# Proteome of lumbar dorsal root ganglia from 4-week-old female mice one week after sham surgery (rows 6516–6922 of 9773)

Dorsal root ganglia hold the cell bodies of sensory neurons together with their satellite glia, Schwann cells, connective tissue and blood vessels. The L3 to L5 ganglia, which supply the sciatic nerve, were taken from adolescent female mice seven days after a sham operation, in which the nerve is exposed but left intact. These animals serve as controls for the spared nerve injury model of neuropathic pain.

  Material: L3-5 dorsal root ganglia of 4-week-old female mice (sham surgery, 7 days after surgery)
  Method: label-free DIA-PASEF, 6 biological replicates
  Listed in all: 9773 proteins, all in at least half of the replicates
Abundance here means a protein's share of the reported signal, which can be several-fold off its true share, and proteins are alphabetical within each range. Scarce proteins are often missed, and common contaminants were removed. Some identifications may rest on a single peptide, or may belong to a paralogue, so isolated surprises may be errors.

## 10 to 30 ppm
  Abcd4 Lysosomal cobalamin transporter ABCD4
  Abcg4 ATP-binding cassette subfamily G member 4
  Abhd13 Protein ABHD13
  Abhd14a Protein ABHD14A
  Abhd17a Alpha/beta hydrolase domain-containing protein 17A
  Abhd17b Alpha/beta hydrolase domain-containing protein 17B
  Abl2 Tyrosine-protein kinase ABL2
  Actn3 Alpha-actinin-3
  Adcy9 Adenylate cyclase type 9
  Adgrb2 Adhesion G protein-coupled receptor B2
  Adgrl1 Adhesion G protein-coupled receptor L1
  Agtpbp1 Cytosolic carboxypeptidase 1
  Ahr
  Alox12 Polyunsaturated fatty acid lipoxygenase ALOX12
  Als2 Alsin
  Amotl1 Angiomotin-like protein 1
  Anapc10 Anaphase-promoting complex subunit 10
  Angptl2 Angiopoietin-related protein 2
  Ankrd13c Ankyrin repeat domain-containing protein 13C
  Ankzf1 tRNA endonuclease ANKZF1
  Apc2 Adenomatous polyposis coli protein 2
  Aph1a Gamma-secretase subunit APH-1A
  Arhgap18 Rho GTPase-activating protein 18
  Arhgap27 Rho GTPase-activating protein 27
  Arhgap30/Arhgap32/Arhgap33 Rho GTPase-activating protein 30
  Arhgef16 Rho guanine nucleotide exchange factor 16
  Arhgef28 Rho guanine nucleotide exchange factor 28
  Arih2 E3 ubiquitin-protein ligase ARIH2
  Arl6ip6 ADP-ribosylation factor-like protein 6-interacting protein 6
  Armcx1 Armadillo repeat-containing X-linked protein 1
  Arrdc1 Arrestin domain-containing protein 1
  Atcay Caytaxin
  Atf7 Cyclic AMP-dependent transcription factor ATF-7
  Atp2a3 Sarcoplasmic/endoplasmic reticulum calcium ATPase 3
  B3galt6 Beta-1,3-galactosyltransferase 6
  B4galt1 Beta-1,4-galactosyltransferase 1
  Bad Bcl2-associated agonist of cell death
  Bbs1 BBSome complex member BBS1
  Bcar1 Breast cancer anti-estrogen resistance protein 1
  Bcl2l2 Bcl-2-like protein 2
  Bcl7a/Bcl7b/Bcl7c B-cell CLL/lymphoma 7 protein family member A
  Bcl7c B-cell CLL/lymphoma 7 protein family member C
  Bet1l BET1-like protein
  Blk/Lyn Tyrosine-protein kinase Blk
  Bop1 Ribosome biogenesis protein BOP1
  Borcs8 BLOC-1-related complex subunit 8
  Brd4 Bromodomain-containing protein 4
  Btbd10 BTB/POZ domain-containing protein 10
  Bud13 BUD13 homolog
  Cacnb4 Voltage-dependent L-type calcium channel subunit beta-4
  Calcrl Calcitonin gene-related peptide type 1 receptor
  Camkk2 Calcium/calmodulin-dependent protein kinase kinase 2
  Casc3 Protein CASC3
  Ccdc167 Coiled-coil domain-containing protein 167
  Ccnh Cyclin-H
  Cd36 Platelet glycoprotein 4
  Cd93 Complement component C1q receptor
  Cd99l2 CD99 antigen-like protein 2
  Cdc123 Translation initiation factor eIF2 assembly protein
  Cdk12 Cyclin-dependent kinase 12
  Cep41 Centrosomal protein of 41 kDa
  Cetn3 Centrin-3
  Cfp Properdin
  Chac2 Putative glutathione-specific gamma-glutamylcyclotransferase 2
  Chd1 Chromodomain-helicase-DNA-binding protein 1
  Chpt1 Cholinephosphotransferase 1
  Ciao3 Cytosolic iron-sulfur assembly component 3
  Clk3 Dual specificity protein kinase CLK3
  Cnnm1/Cnnm2 Metal transporter CNNM1
  Cnot8 CCR4-NOT transcription complex subunit 8
  Coa6 Cytochrome c oxidase assembly factor 6 homolog
  Coil Coilin
  Commd8 COMM domain-containing protein 8
  Copz2 Coatomer subunit zeta-2
  Cox14 Cytochrome c oxidase assembly protein COX14
  Cox20 Cytochrome c oxidase assembly protein COX20, mitochondrial
  Cpne5/Cpne8/Cpne9 Copine-5
  Cstf2t Cleavage stimulation factor subunit 2 tau variant
  Ctdsp1 Carboxy-terminal domain RNA polymerase II polypeptide A small phosphatase 1
  Cttnbp2 Cortactin-binding protein 2
  Cwc25 Pre-mRNA-splicing factor CWC25 homolog
  Cwf19l2 CWF19-like protein 2
  Cxxc1 CXXC-type zinc finger protein 1
  Cyb5r4 Cytochrome b5 reductase 4
  Cybb NADPH oxidase 2
  Cyld Ubiquitin carboxyl-terminal hydrolase CYLD
  Cyp4v2 Cytochrome P450 4V2
  Cystm1 Cysteine-rich and transmembrane domain-containing protein 1
  Cyth4 Cytohesin-4
  D11Wsu47e
  D6Wsu163e DNA segment, Chr 6, Wayne State University 163, expressed
  Daglb Diacylglycerol lipase-beta
  Dennd4c DENN domain-containing protein 4C
  Dnaaf10 Dynein axonemal assembly factor 10
  Dnah8 Dynein axonemal heavy chain 8
  Dnajb5 DnaJ homolog subfamily B member 5
  Dnajb8 DnaJ homolog subfamily B member 8
  Dok1 Docking protein 1
  Dolk Dolichol kinase
  Dop1a Protein DOP1A
  Dph1 2-(3-amino-3-carboxypropyl)histidine synthase subunit 1
  Dph6 Diphthine--ammonia ligase
  Dzip3 E3 ubiquitin-protein ligase DZIP3
  Ebf2 Transcription factor COE2
  Ecd Protein ecdysoneless homolog
  Eef2k Eukaryotic elongation factor 2 kinase
  Eif2ak3 Eukaryotic translation initiation factor 2-alpha kinase 3
  Eif2ak4 eIF-2-alpha kinase GCN2
  Eif4enif1 Eukaryotic translation initiation factor 4E transporter
  Elovl6 Very long chain fatty acid elongase 6
  Engase Cytosolic endo-beta-N-acetylglucosaminidase
  Enpp2 Autotaxin
  Entpd4 Ectonucleoside triphosphate diphosphohydrolase 4
  Ep400 E1A-binding protein p400
  Epha7 Ephrin type-A receptor 7
  Ercc1 DNA excision repair protein ERCC-1
  Ercc3 General transcription and DNA repair factor IIH helicase/translocase subunit XPB
  Esf1 ESF1 homolog
  Eva1b Protein eva-1 homolog B
  Exoc1l Exocyst complex component 1-like
  Fap Prolyl endopeptidase FAP
  Fbxo21 F-box only protein 21
  Fbxo38 F-box only protein 38
  Fbxo42 F-box only protein 42
  Fcgr1 High affinity immunoglobulin gamma Fc receptor I
  Fggy FGGY carbohydrate kinase domain-containing protein
  Filip1l Filamin A-interacting protein 1-like
  Fxn Frataxin, mitochondrial
  Galnt3 Polypeptide N-acetylgalactosaminyltransferase 3
  Galt Galactose-1-phosphate uridylyltransferase
  Gas6 Growth arrest-specific protein 6
  Gbp5 Guanylate-binding protein 5
  Ggh Gamma-glutamyl hydrolase
  Ggt5 Glutathione hydrolase 5 proenzyme
  Gpalpp1 GPALPP motifs-containing protein 1
  Gpat4 Glycerol-3-phosphate acyltransferase 4
  Gpr108 Protein GPR108
  Gpt Alanine aminotransferase 1
  Gramd4 GRAM domain-containing protein 4
  Grik1 Glutamate receptor ionotropic, kainate 1
  Gtpbp8 GTP-binding protein 8
  H2-DMa Class II histocompatibility antigen, M alpha chain
  Hbb-bh0/Hbb-bh1 Hemoglobin subunit beta-H0
  Hecw2 E3 ubiquitin-protein ligase HECW2
  Hfe Hereditary hemochromatosis protein homolog
  Hk2 Hexokinase-2
  Hps6 BLOC-2 complex member HPS6
  Hycc2 Hyccin 2
  Icam1 Intercellular adhesion molecule 1
  Igkv12-41 Immunoglobulin kappa chain variable 12-41
  Il10rb Interleukin-10 receptor subunit beta
  Inpp5d Phosphatidylinositol 3,4,5-trisphosphate 5-phosphatase 1
  Ints14 Integrator complex subunit 14
  Ints4 Integrator complex subunit 4
  Ipo13 Importin-13
  Irak4 Interleukin-1 receptor-associated kinase 4
  Itgam Integrin alpha-M
  Itm2a Integral membrane protein 2A
  Jph4 Junctophilin-4
  Kank3 KN motif and ankyrin repeat domain-containing protein 3
  Kazn Kazrin
  Kcnma1 Calcium-activated potassium channel subunit alpha-1
  Kctd5 BTB/POZ domain-containing protein KCTD5
  Kdelr3 ER lumen protein-retaining receptor 3
  Khdrbs2 KH domain-containing, RNA-binding, signal transduction-associated protein 2
  Krit1 Krev interaction trapped protein 1
  Kyat1 Kynurenine--oxoglutarate transaminase 1
  L3mbtl3 Lethal(3)malignant brain tumor-like protein 3
  Larp6 La-related protein 6
  Limd2 LIM domain-containing protein 2
  Lrch4 Leucine-rich repeat and calponin homology domain-containing protein 4
  Lrp1b Low-density lipoprotein receptor-related protein 1B
  LRWD1 Leucine-rich repeat and WD repeat-containing protein 1
  Lysmd2 LysM and putative peptidoglycan-binding domain-containing protein 2
  Lyst Lysosomal-trafficking regulator
  Map3k7 Mitogen-activated protein kinase kinase kinase 7
  Mau2 MAU2 chromatid cohesion factor homolog
  Max Protein max
  Mblac1 Metallo-beta-lactamase domain-containing protein 1
  Mcfd2 Multiple coagulation factor deficiency protein 2 homolog
  Me3 NADP-dependent malic enzyme, mitochondrial
  Med27 Mediator of RNA polymerase II transcription subunit 27
  Med4 Mediator of RNA polymerase II transcription subunit 4
  Men1 Menin
  Mettl1 tRNA (guanine-N(7)-)-methyltransferase
  Mettl9 Protein-L-histidine N-pros-methyltransferase
  Mfsd8 Major facilitator superfamily domain-containing protein 8
  Mgat1 Alpha-1,3-mannosyl-glycoprotein 2-beta-N-acetylglucosaminyltransferase
  Mmp2 72 kDa type IV collagenase
  Mocs1 Molybdenum cofactor biosynthesis protein 1
  Mtrf1 Peptide chain release factor 1, mitochondrial
  Mtrf1l Peptide chain release factor 1-like, mitochondrial
  Mustn1 Musculoskeletal embryonic nuclear protein 1
  Myh1/Myh3/Myh4/… Myosin-1
  Mylk2 Myosin light chain kinase 2, skeletal/cardiac muscle
  Naa16 N-alpha-acetyltransferase 16, NatA auxiliary subunit
  Nacc2 Nucleus accumbens-associated protein 2
  Nagpa N-acetylglucosamine-1-phosphodiester alpha-N-acetylglucosaminidase
  Nanp N-acylneuraminate-9-phosphatase
  Ncapg2 Condensin-2 complex subunit G2
  Ncoa1 Nuclear receptor coactivator 1
  Necab2 N-terminal EF-hand calcium-binding protein 2
  Neo1 Neogenin
  Nfatc3 Nuclear factor of activated T-cells, cytoplasmic 3
  Nicn1 Nicolin-1
  Nipal3 NIPA-like protein 3
  Nle1 Notchless protein homolog 1
  Nlgn2/Nlgn3/Nlgn4l Neuroligin-2
  Nlgn3 Neuroligin-3
  Nob1 RNA-binding protein NOB1
  Noc3l Nucleolar complex protein 3 homolog
  Nradd Death domain-containing membrane protein NRADD
  Nrde2 Nuclear exosome regulator NRDE2
  Nrip3 Nuclear receptor-interacting protein 3
  Nsun6 tRNA (cytosine(72)-C(5))-methyltransferase NSUN6
  Ntaq1 Protein N-terminal glutamine amidohydrolase
  Ntng2 Netrin-G2
  Nwd2 NACHT and WD repeat domain-containing protein 2
  Oasl1 2'-5'-oligoadenylate synthase-like protein 1
  Olfml2a Olfactomedin-like protein 2A
  P33monox Putative monooxygenase p33MONOX
  P4ha2 Prolyl 4-hydroxylase subunit alpha-2
  Pank2/Pank3 Pantothenate kinase 2, mitochondrial
  Pard3b Partitioning defective 3 homolog B
  Parp14 Protein mono-ADP-ribosyltransferase PARP14
  Pars2 Probable proline--tRNA ligase, mitochondrial
  Paxx Protein PAXX
  Pde1a Dual specificity calcium/calmodulin-dependent 3',5'-cyclic nucleotide phosphodiesterase 1A
  Pde5a cGMP-specific 3',5'-cyclic phosphodiesterase
  Pecr Peroxisomal trans-2-enoyl-CoA reductase
  Pex10 Peroxisome biogenesis factor 10
  Pigb GPI alpha-1,2-mannosyltransferase 3
  Pigo GPI ethanolamine phosphate transferase 3, catalytic subunit
  Plat Tissue-type plasminogen activator
  Plekhf2 Pleckstrin homology domain-containing family F member 2
  Plekhg3 Pleckstrin homology domain-containing family G member 3
  Plod2 Procollagen-lysine,2-oxoglutarate 5-dioxygenase 2
  Plxna3 Plexin-A3
  Podxl Podocalyxin
  Pogz Pogo transposable element with ZNF domain
  Polr2d DNA-directed RNA polymerase II subunit RPB4
  Polr3c DNA-directed RNA polymerase III subunit RPC3
  Pomt1 Protein O-mannosyl-transferase 1
  Ppcdc Phosphopantothenoylcysteine decarboxylase
  Ppie Peptidyl-prolyl cis-trans isomerase E
  Ppm1k Protein phosphatase Mn(2+)-dependent 1K
  Ppp1r1b Protein phosphatase 1 regulatory subunit 1B
  Ppp2r2c Serine/threonine-protein phosphatase 2A 55 kDa regulatory subunit B gamma isoform
  Prex2 Phosphatidylinositol 3,4,5-trisphosphate-dependent Rac exchanger 2 protein
  Prpf40b Pre-mRNA-processing factor 40 homolog B
  Psmg4 Proteasome assembly chaperone 4
  Ptgs1 Prostaglandin G/H synthase 1
  Ptk2b Protein-tyrosine kinase 2-beta
  Ptpn2 Tyrosine-protein phosphatase non-receptor type 2
  Ptrhd1 Putative peptidyl-tRNA hydrolase PTRHD1
  Pus7l Pseudouridylate synthase PUS7L
  Pwp1 Periodic tryptophan protein 1 homolog
  Pycard Apoptosis-associated speck-like protein containing a CARD
  Qtrt1 Queuine tRNA-ribosyltransferase catalytic subunit 1
  Qtrt2 Queuine tRNA-ribosyltransferase accessory subunit 2
  R3hcc1 R3H and coiled-coil domain-containing protein 1
  Rab11b Ras-related protein Rab-11B
  Rabepk Rab9 effector protein with kelch motifs
  Rassf10 Ras association domain-containing protein 10
  Rbfox2 RNA binding protein fox-1 homolog 2
  Rbm27 RNA-binding protein 27
  Rbm42 RNA-binding protein 42
  Rbm46 Probable RNA-binding protein 46
  Rbpj Recombining binding protein suppressor of hairless
  Rdh12 Retinol dehydrogenase 12
  Rfc3 Replication factor C subunit 3
  Rgl2 Ral guanine nucleotide dissociation stimulator-like 2
  Rnaseh2c Ribonuclease H2 subunit C
  Rnd3 Rho-related GTP-binding protein RhoE
  Rpl32-ps Putative large ribosomal subunit protein eL32'
  Rragb Ras-related GTP-binding protein B
  Rrp8 Ribosomal RNA-processing protein 8
  Rrp9 U3 small nucleolar RNA-interacting protein 2
  Rsrc2 Arginine/serine-rich coiled-coil protein 2
  Rundc1 RUN domain-containing protein 1
  Runx1 Runt-related transcription factor 1
  Samd8 Sphingomyelin synthase-related protein 1
  Sap30l Histone deacetylase complex subunit SAP30L
  Sat2 Thialysine N-epsilon-acetyltransferase
  Sbno1 Protein strawberry notch homolog 1
  Sc5d Lathosterol oxidase
  Scaf8 SR-related and CTD-associated factor 8
  Scarb1 Scavenger receptor class B member 1
  Scn2a/Scn3a/Scn9a Sodium channel protein type 2 subunit alpha
  Scn4b Sodium channel regulatory subunit beta-4
  Scn8a Sodium channel protein type 8 subunit alpha
  Scyl3 Protein-associating with the carboxyl-terminal domain of ezrin
  Sec22a Vesicle-trafficking protein SEC22a
  Selenoi Ethanolaminephosphotransferase 1
  Selenon Selenoprotein N
  Sephs2 Selenide, water dikinase 2
  Serpina3m Serine protease inhibitor A3M
  Setx Probable helicase senataxin
  Sfrp4 Secreted frizzled-related sequence protein 4
  Sfswap Splicing factor, suppressor of white-apricot homolog
  Sfxn2 Sideroflexin-2
  Shroom3 Protein Shroom3
  Sin3b Paired amphipathic helix protein Sin3b
  Sipa1 Signal-induced proliferation-associated protein 1
  Sipa1l2 Signal-induced proliferation-associated 1-like protein 2
  Slc13a3 Na(+)/dicarboxylate cotransporter 3
  Slc15a4 Solute carrier family 15 member 4
  Slc25a28 Mitoferrin-2
  Slc25a36 Solute carrier family 25 member 36
  Slc25a40 Mitochondrial glutathione transporter SLC25A40
  Slc31a1 High affinity copper uptake protein 1
  Slc38a10 Solute carrier family 38 member 10
  Slc39a10 Zinc transporter ZIP10
  Slc39a11 Zinc transporter ZIP11
  Slc39a6 Zinc transporter ZIP6
  Slc7a14 Solute carrier family 7 member 14
  Slc7a7 Y+L amino acid transporter 1
  Slc8a3 Sodium/calcium exchanger 3
  Slfn5 Schlafen family member 5
  Smco3 Single-pass membrane and coiled-coil domain-containing protein 3
  Smg6 Telomerase-binding protein EST1A
  Smpd3 Sphingomyelin phosphodiesterase 3
  Smyd3 Histone-lysine N-methyltransferase SMYD3
  Snip1 Smad nuclear-interacting protein 1
  Snx30 Sorting nexin-30
  Soga1
  Sos2 Son of sevenless homolog 2
  Sostdc1 Sclerostin domain-containing protein 1
  Sowahc Ankyrin repeat domain-containing protein SOWAHC
  Ssbp3 Single-stranded DNA-binding protein 3
  Ssx2ip Afadin- and alpha-actinin-binding protein
  St3gal6 Type 2 lactosamine alpha-2,3-sialyltransferase
  Stard7 StAR-related lipid transfer protein 7, mitochondrial
  Sting1 Stimulator of interferon genes protein
  Stk11 Serine/threonine-protein kinase STK11
  Stk11ip Serine/threonine-protein kinase 11-interacting protein
  Stk16 Serine/threonine-protein kinase 16
  Svep1 Sushi, von Willebrand factor type A, EGF and pentraxin domain-containing protein 1
  Syt7 Synaptotagmin-7
  Szrd1 SUZ RNA-binding domain-containing
  Tac1 Protachykinin-1
  Taf12 Transcription initiation factor TFIID subunit 12
  Tbc1d8b TBC1 domain family member 8B
  Tbp TATA-box-binding protein
  Tcp11l2 T-complex protein 11-like protein 2
  Telo2 Telomere length regulation protein TEL2 homolog
  Tgtp1/Tgtp2 T-cell-specific guanine nucleotide triphosphate-binding protein 1
  Tifa TRAF-interacting protein with FHA domain-containing protein A
  Tle3 Transducin-like enhancer protein 3
  Tm7sf3 Transmembrane 7 superfamily member 3
  Tmco3 Transmembrane and coiled-coil domain-containing protein 3
  Tmem101 Transmembrane protein 101
  Tmem120b Transmembrane protein 120B
  Tmem132e Transmembrane protein 132E
  Tmem147 BOS complex subunit TMEM147
  Tmem163 Transmembrane protein 163
  Tmem234 Transmembrane protein 234
  Tmem255a Transmembrane protein 255A
  Tmem59 Transmembrane protein 59
  Tmem97 Sigma intracellular receptor 2
  Tnk2 Activated CDC42 kinase 1
  Tnks Poly [ADP-ribose] polymerase tankyrase-1
  Tom1l1 TOM1-like protein 1
  Tor4a Torsin-4A
  Trafd1 TRAF-type zinc finger domain-containing protein 1
  Trim21 E3 ubiquitin-protein ligase TRIM21
  Trim44 Tripartite motif-containing protein 44
  Trmt10a tRNA methyltransferase 10 homolog A
  Trmt6 tRNA (adenine(58)-N(1))-methyltransferase non-catalytic subunit TRM6
  Trpm8 Transient receptor potential cation channel subfamily M member 8
  Tsen15 tRNA-splicing endonuclease subunit Sen15
  Tsen34 tRNA-splicing endonuclease subunit Sen34
  Tspan13 Tetraspanin-13
  Tspan6 Tetraspanin-6
  Tspan9 Tetraspanin-9
  Tssc4 U5 small nuclear ribonucleoprotein TSSC4
  Ttc30a1
  Tubgcp6 Gamma-tubulin complex component 6
  Txndc11 Thioredoxin domain-containing protein 11
  Tyk2 Non-receptor tyrosine-protein kinase TYK2
  Tyw1 S-adenosyl-L-methionine-dependent tRNA 4-demethylwyosine synthase TYW1
  Ube2j2 Ubiquitin-conjugating enzyme E2 J2
  Ubtd1/Ubtd2 Ubiquitin domain-containing protein 1
  Unc119 Protein unc-119 homolog A
  Upf2 Regulator of nonsense transcripts 2
  Usf1 Upstream stimulatory factor 1
  Usf2 Upstream stimulatory factor 2
  Vash1 Tubulinyl-Tyr carboxypeptidase 1
  Vps13b Intermembrane lipid transfer protein VPS13B
  Vps37b Vacuolar protein sorting-associated protein 37B
  Vps54 Vacuolar protein sorting-associated protein 54
  Wac WW domain-containing adapter protein with coiled-coil
  Wapl Wings apart-like protein homolog
  Wdr46 WD repeat-containing protein 46
  Wdr74 WD repeat-containing protein 74
  Wdsub1 WD repeat, SAM and U-box domain-containing protein 1
  Wwc2 Protein WWC2
  Xylt2 Xylosyltransferase 2
  Zc3h13 Zinc finger CCCH domain-containing protein 13
  Zdhhc2 Palmitoyltransferase ZDHHC2
  Zfand2b AN1-type zinc finger protein 2B
  Zfand5 AN1-type zinc finger protein 5
  Zfyve1 Zinc finger FYVE domain-containing protein 1
  Zmiz1/Zmiz2 Zinc finger MIZ domain-containing protein 1
  Zmym2 Zinc finger MYM-type protein 2
  Znf24 Zinc finger protein 24
  Znf346 Zinc finger protein 346